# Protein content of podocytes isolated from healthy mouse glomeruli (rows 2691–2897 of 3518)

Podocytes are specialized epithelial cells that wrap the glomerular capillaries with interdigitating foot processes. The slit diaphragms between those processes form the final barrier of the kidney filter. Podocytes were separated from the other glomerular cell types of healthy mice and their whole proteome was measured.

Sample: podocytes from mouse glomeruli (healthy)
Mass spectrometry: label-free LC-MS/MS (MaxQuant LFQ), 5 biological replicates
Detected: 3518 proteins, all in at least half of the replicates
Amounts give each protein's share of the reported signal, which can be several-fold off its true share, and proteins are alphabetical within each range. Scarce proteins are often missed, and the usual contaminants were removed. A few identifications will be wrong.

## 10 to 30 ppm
Symbol	Accession	Protein name
Acap2	Q6ZQK5	Arf-GAP with coiled-coil, ANK repeat and PH domain-containing protein 2
Agtrap	Q9WVK0	Type-1 angiotensin II receptor-associated protein
Ahcyl1	Q80SW1	S-adenosylhomocysteine hydrolase-like protein 1
Akr1b7	P21300	Aldo-keto reductase family 1 member B7
Anapc7	Q9WVM3	Anaphase-promoting complex subunit 7
Aoc3	O70423	Amine oxidase [copper-containing] 3
Ap1s2	Q9DB50	AP-1 complex subunit sigma-2
Apbb2	Q9DBR4	Amyloid beta precursor protein binding family B member 2
Arhgap5	P97393	Rho GTPase-activating protein 5
Arhgef10	Q8C033	Rho guanine nucleotide exchange factor 10
Arhgef26	D3YYY8	Rho guanine nucleotide exchange factor 26
Arid1b	E9Q4N7	AT-rich interactive domain-containing protein 1B
Arih1	Q9Z1K5	E3 ubiquitin-protein ligase ARIH1
Arl1	P61211	ADP-ribosylation factor-like protein 1
Ash2l	Q91X20	Set1/Ash2 histone methyltransferase complex subunit ASH2
Ass1	P16460	Argininosuccinate synthase
Bcar1	Q61140	Breast cancer anti-estrogen resistance protein 1
Bcas2	Q9D287	Pre-mRNA-splicing factor SPF27
Brd2	Q7JJ13	Bromodomain-containing protein 2
Btaf1	E9QAE3	B-TFIID TATA-box binding protein associated factor 1
Carnmt1	Q80UY1	Carnosine N-methyltransferase
Cdc42bpg	Q80UW5	Serine/threonine-protein kinase MRCK gamma
Cert1	Q9EQG9	Ceramide transfer protein
Chid1	Q922Q9	Chitinase domain-containing protein 1
Chmp1b2	Q9CQD4	Charged multivesicular body protein 1B2
Clcn7	O70496	H(+)/Cl(-) exchange transporter 7
Clpp	O88696	ATP-dependent Clp protease proteolytic subunit, mitochondrial
Clptm1l	Q8BXA5	Lipid scramblase CLPTM1L
Clybl	Q8R4N0	Citramalyl-CoA lyase, mitochondrial
Cog1	Q9Z160	Conserved oligomeric Golgi complex subunit 1
Crlf3	Q9Z2L7	Cytokine receptor-like factor 3
Cwc22	Q8C5N3	Pre-mRNA-splicing factor CWC22 homolog
Dctn5	Q9QZB9	Dynactin subunit 5
Ddah1	Q9CWS0	N(G),N(G)-dimethylarginine dimethylaminohydrolase 1
Ddx41	Q91VN6	Probable ATP-dependent RNA helicase DDX41
Dhodh	O35435	Dihydroorotate dehydrogenase (quinone), mitochondrial
Dnaja4	Q9JMC3	DnaJ homolog subfamily A member 4
Dnajb1	Q9QYJ3	DnaJ homolog subfamily B member 1
Dus3l	Q91XI1	tRNA-dihydrouridine(47) synthase [NAD(P)(+)]-like
Entpd1	P55772	Ectonucleoside triphosphate diphosphohydrolase 1
Eps8l2	Q99K30	Epidermal growth factor receptor kinase substrate 8-like protein 2
Exosc6	Q8BTW3	Exosome complex component MTR3
Fam20b	Q8VCS3	Glycosaminoglycan xylosylkinase
Fasn	P19096	Fatty acid synthase
Fbxo38	Q8BMI0	F-box only protein 38
Fdx1	P46656	Adrenodoxin, mitochondrial
Fos	P01101	Protein c-Fos
Ftsj3	Q9DBE9	pre-rRNA 2'-O-ribose RNA methyltransferase FTSJ3
Fut11	Q8BHC9	GDP-fucose protein O-fucosyltransferase 4
Fyco1	Q8VDC1	FYVE and coiled-coil domain-containing protein 1
Gas7	Q60780	Growth arrest-specific protein 7
Get4	Q9D1H7	Golgi to ER traffic protein 4 homolog
Git2	E9PVA6	GIT ArfGAP 2
Gk	Q64516	Glycerol kinase
Gltp	Q9JL62	Glycolipid transfer protein
Grk5	Q8VEB1	G protein-coupled receptor kinase 5
Gsdmd	Q9D8T2	Gasdermin-D
Gstm5	P48774	Glutathione S-transferase Mu 5
Heatr5b	Q8C547	HEAT repeat-containing protein 5B
Herc4	Q6PAV2	Probable E3 ubiquitin-protein ligase HERC4
Hnmt	Q91VF2	Histamine N-methyltransferase
Hspa13	Q8BM72	Heat shock 70 kDa protein 13
Igbp1	Q61249	Immunoglobulin-binding protein 1
Ik	Q9Z1M8	Protein Red
Inpp1	P49442	Inositol polyphosphate 1-phosphatase
Insr	P15208	Insulin receptor
Iscu	Q9D7P6	Iron-sulfur cluster assembly enzyme ISCU
Kat7	Q5SVQ0	Histone acetyltransferase KAT7
Kctd12	Q6WVG3	BTB/POZ domain-containing protein KCTD12
Kgd4	Q9CQX8	Alpha-ketoglutarate dehydrogenase component 4
Kif3b	Q61771	Kinesin-like protein KIF3B
Kpna6	O35345	Importin subunit alpha-7
L3hypdh	Q9CXA2	Trans-L-3-hydroxyproline dehydratase
Lactb	Q9EP89	Serine beta-lactamase-like protein LACTB, mitochondrial
Lama2	Q60675	Laminin subunit alpha-2
Limd1	Q9QXD8	LIM domain-containing protein 1
Lsm12	Q9D0R8	Protein LSM12
Lss	Q8BLN5	Lanosterol synthase
Man2b2	O54782	Epididymis-specific alpha-mannosidase
Mapkapk2	P49138	MAP kinase-activated protein kinase 2
Marcks	P26645	Myristoylated alanine-rich C-kinase substrate
Mblac2	Q8BL86	Acyl-coenzyme A thioesterase MBLAC2
Mecr	Q9DCS3	Enoyl-[acyl-carrier-protein] reductase, mitochondrial
Mfap1	Q9CQU1	Microfibrillar-associated protein 1
Mfn1	Q811U4	Mitofusin-1
Mgat1	P27808	Alpha-1,3-mannosyl-glycoprotein 2-beta-N-acetylglucosaminyltransferase
Morf4l1	P60762	Mortality factor 4-like protein 1
Mpdu1	Q9R0Q9	Mannose-P-dolichol utilization defect 1 protein
Mrgprf	Q8VCJ6	Mas-related G-protein coupled receptor member F
Mrpl12	Q9DB15	Large ribosomal subunit protein bL12m
Mtcl1	Q3UHU5	Microtubule cross-linking factor 1
Myh3/Myh8	P13541	Myosin-3
Myl9	Q9CQ19	Myosin regulatory light polypeptide 9
Myo10	F8VQB6	Unconventional myosin-X
Ndc1	Q8VCB1	Nucleoporin NDC1
Ndufc2	Q9CQ54	NADH dehydrogenase [ubiquinone] 1 subunit C2
Ndufs8	Q8K3J1	NADH dehydrogenase [ubiquinone] iron-sulfur protein 8, mitochondrial
Nexn	Q7TPW1	Nexilin
Nfia	Q02780	Nuclear factor 1 A-type
Nlrx1	Q3TL44	NLR family member X1
Nrf1	Q9WU00	Nuclear respiratory factor 1
Nsdhl	Q9R1J0	Sterol-4-alpha-carboxylate 3-dehydrogenase, decarboxylating
Nucb2	P81117	Nucleobindin-2
Nudcd3	Q8R1N4	NudC domain-containing protein 3
Nudt2	P56380	Bis(5'-nucleosyl)-tetraphosphatase [asymmetrical]
Nudt5	Q9JKX6	ADP-sugar pyrophosphatase
Nup188	Q6ZQH8	Nucleoporin NUP188
Nup62	Q63850	Nuclear pore glycoprotein p62
Odr4	Q4PJX1	Protein odr-4 homolog
Osbpl11	Q8CI95	Oxysterol-binding protein-related protein 11
Pak1ip1	Q9DCE5	p21-activated protein kinase-interacting protein 1
Pbxip1	Q3TVI8	Pre-B-cell leukemia transcription factor-interacting protein 1
Pdap1	Q3UHX2	28 kDa heat- and acid-stable phosphoprotein
Pde12	Q3TIU4	2',5'-phosphodiesterase 12
Pdp1	Q3UV70	[Pyruvate dehydrogenase [acetyl-transferring]]-phosphatase 1, mitochondrial
Pdzd8	B9EJ80	PDZ domain-containing protein 8
Pelo	Q80X73	Protein pelota homolog
Pes1	Q9EQ61	Pescadillo homolog
Pex5	O09012	Peroxisomal targeting signal 1 receptor
Pfkp	Q9WUA3	ATP-dependent 6-phosphofructokinase, platelet type
Pgam5	Q8BX10	Serine/threonine-protein phosphatase PGAM5, mitochondrial
Phc2	Q9QWH1	Polyhomeotic-like protein 2
Phf6	Q9D4J7	PHD finger protein 6
Pik3c3	Q6PF93	Phosphatidylinositol 3-kinase catalytic subunit type 3
Pik3r1	P26450	Phosphatidylinositol 3-kinase regulatory subunit alpha
Pin1	Q9QUR7	Peptidyl-prolyl cis-trans isomerase NIMA-interacting 1
Pip4k2c	Q91XU3	Phosphatidylinositol 5-phosphate 4-kinase type-2 gamma
Plcg1	Q62077	1-phosphatidylinositol 4,5-bisphosphate phosphodiesterase gamma-1
Plekho1	Q9JIY0	Pleckstrin homology domain-containing family O member 1
Poldip3	Q8BG81	Polymerase delta-interacting protein 3
Ppig	A2AR02	Peptidyl-prolyl cis-trans isomerase G
Ppox	P51175	Protoporphyrinogen oxidase
Ppp4r2	Q0VGB7	Serine/threonine-protein phosphatase 4 regulatory subunit 2
Ppp6r1	Q7TSI3	Serine/threonine-protein phosphatase 6 regulatory subunit 1
Ppwd1	Q8CEC6	Peptidylprolyl isomerase domain and WD repeat-containing protein 1
Prkcz	Q02956	Protein kinase C zeta type
Prodh	Q9WU79	Proline dehydrogenase 1, mitochondrial
Psmd10	Q9Z2X2	26S proteasome non-ATPase regulatory subunit 10
Q8C3W1	Q8C3W1	Uncharacterized protein C1orf198 homolog
Rab23	P35288	Ras-related protein Rab-23
Rab31	Q921E2	Ras-related protein Rab-31
Rabggta	Q9JHK4	Geranylgeranyl transferase type-2 subunit alpha
Rasa1	E9PYG6	Ras GTPase-activating protein 1
Rasa2	P58069	Ras GTPase-activating protein 2
Rbm10	Q99KG3	RNA-binding protein 10
Rbm17	Q8JZX4	Splicing factor 45
Rbm4	Q8C7Q4	RNA-binding protein 4
Rbp1	Q00915	Retinol-binding protein 1
Rcsd1	Q3UZA1	CapZ-interacting protein
Rilpl1	Q9JJC6	RILP-like protein 1
Rnf114	Q9ET26	E3 ubiquitin-protein ligase RNF114
S100a13	P97352	Protein S100-A13
Safb2	Q80YR5	Scaffold attachment factor B2
Sbf1	Q6ZPE2	Myotubularin-related protein 5
Scyl2	Q8CFE4	SCY1-like protein 2
Septin8	Q8CHH9	Septin-8
Sgta	Q8BJU0	Small glutamine-rich tetratricopeptide repeat-containing protein alpha
Skic8	Q9ERF3	Superkiller complex protein 8
Slc25a29	Q8BL03	Mitochondrial basic amino acids transporter
Slc25a51	Q5HZI9	Mitochondrial nicotinamide adenine dinucleotide transporter SLC25A51
Slc27a2	O35488	Long-chain fatty acid transport protein 2
Slc35a1	Q61420	CMP-sialic acid transporter
Slc9a6	A1L3P4	Sodium/hydrogen exchanger 6
Smap2	Q7TN29	Stromal membrane-associated protein 2
Snf8	Q9CZ28	Vacuolar-sorting protein SNF8
Snrpe	P62305	Small nuclear ribonucleoprotein E
Snx17	Q8BVL3	Sorting nexin-17
Spcs2	Q9CYN2	Signal peptidase complex subunit 2
Specc1l	Q2KN98	Cytospin-A
Ssh3	Q8K330	Protein phosphatase Slingshot homolog 3
St3gal1	P54751	CMP-N-acetylneuraminate-beta-galactosamide-alpha-2,3-sialyltransferase 1
Stambp	Q9CQ26	STAM-binding protein
Strip1	Q8C079	Striatin-interacting protein 1
Stx11	Q9D3G5	Syntaxin-11
Surf1	P09925	Surfeit locus protein 1
Surf6	P70279	Surfeit locus protein 6
Syde1	Q9DBZ9	Rho GTPase-activating protein SYDE1
Tbc1d15	Q9CXF4	TBC1 domain family member 15
Tbc1d8b	A3KGB4	TBC1 domain family member 8B
Tgtp1/Tgtp2	Q62293	T-cell-specific guanine nucleotide triphosphate-binding protein 1
Thoc6	Q5U4D9	THO complex subunit 6 homolog
Tiprl	Q8BH58	TIP41-like protein
Tmem165	P52875	Putative divalent cation/proton antiporter TMEM165
Tnpo2	Q99LG2	Transportin-2
Tpd52	Q62393	Tumor protein D52
Tsfm	Q9CZR8	Elongation factor Ts, mitochondrial
Tspan9	Q8BJU2	Tetraspanin-9
Tuba4a	P68368	Tubulin alpha-4A chain
Ubap2l	Q80X50	Ubiquitin-associated protein 2-like
Ube2k	P61087	Ubiquitin-conjugating enzyme E2 K
Ube4a	E9Q735	Ubiquitin conjugation factor E4 A
Ubxn4	A0A0R4J078	UBX domain-containing protein 4
Ubxn7	Q6P5G6	UBX domain-containing protein 7
Ufd1	P70362	Ubiquitin recognition factor in ER-associated degradation protein 1
Umps	P13439	Uridine 5'-monophosphate synthase
Unc119b	Q8C4B4	Protein unc-119 homolog B
Vangl1	Q80Z96	Vang-like protein 1
Vps16	Q920Q4	Vacuolar protein sorting-associated protein 16 homolog
Vps28	Q9D1C8	Vacuolar protein sorting-associated protein 28 homolog
Vps4a	Q8VEJ9	Vacuolar protein sorting-associated protein 4A
Vps51	Q3UVL4	Vacuolar protein sorting-associated protein 51 homolog
Vps53	Q8CCB4	Vacuolar protein sorting-associated protein 53 homolog
Wdr43	Q6ZQL4	WD repeat-containing protein 43
Wnk1	P83741	Serine/threonine-protein kinase WNK1
Xrcc5	P27641	X-ray repair cross-complementing protein 5
Yipf5	Q9EQQ2	Protein YIPF5
Zdhhc17	Q80TN5	Palmitoyltransferase ZDHHC17